## Mus musculus Lrrcc1, Leucine-rich repeat and coiled-coil domain-containing protein 1

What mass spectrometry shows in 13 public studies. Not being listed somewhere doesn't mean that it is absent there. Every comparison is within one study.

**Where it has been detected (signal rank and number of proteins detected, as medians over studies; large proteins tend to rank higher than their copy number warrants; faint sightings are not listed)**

- calvaria; rank 540 of 4600 (1 study)
- forearm bone; rank 1300 of 6400 (1 study)
- pelvis; rank 1300 of 6100 (1 study)
- femur; rank 1800 of 6200 (1 study)
- cortical GFP-negative cells; rank 1300 of 3200 (1 study)
- testis; rank 3000 of 8400 (1 study)
- bone marrow inflammatory monocytes; rank 3300 of 6700 (1 study)
- fibroblasts; rank 2900 of 4800 (1 study)
- round spermatids; rank 3900 of 7000 (1 study)
- Neuro-2a cells; rank 4600 of 7200 (2 studies, 4400 to 4700)
- MH22a cells; rank 4300 of 6300 (1 study)
- podocytes; rank 5000 of 7400 (1 study)
- blood progenitor cells; rank 5300 of 8300 (1 study)
- spermatogonia; rank 5000 of 7300 (1 study)

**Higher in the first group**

- mouse MH22a hepatoma cells; tirapazamine-resistant subline (kept in 5 µM tirapazamine) vs parental line: 1.4-fold (n=3)
- sorted male germ cells from mouse testis; early pachytene vs zygotene spermatocytes: 11-fold (n=3)

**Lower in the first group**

- mouse embryonic fibroblasts with wild-type eIF2α (S/S); 200 nM halofuginone (5 h) vs untreated, in eIF2α S/S cells: 1.4-fold (n=2)
- mouse embryonic fibroblasts with non-phosphorylatable eIF2α (S51A, A/A); 200 nM halofuginone (5 h) vs untreated, in eIF2α A/A cells: 1.4-fold (n=2)
- sorted male germ cells from mouse testis; round spermatids vs late diplotene spermatocytes: 1.7-fold (n=3)
- sorted male germ cells from mouse testis; zygotene vs leptotene spermatocytes: 2.9-fold (n=3)

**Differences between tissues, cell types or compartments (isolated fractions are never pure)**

- Mus musculus; GFP-positive interneurons vs GFP-negative cells, both from sham mice: 3.2-fold lower (n=6)

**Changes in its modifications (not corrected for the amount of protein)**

- T304 and/or S307 phosphorylation (Q69ZB0): mouse Ba/F3 pro-B cells expressing JAK2 V617F; Ybx1 shRNA knockdown vs non-targeting shRNA: quantified only in Ybx1 knockdown (n=4)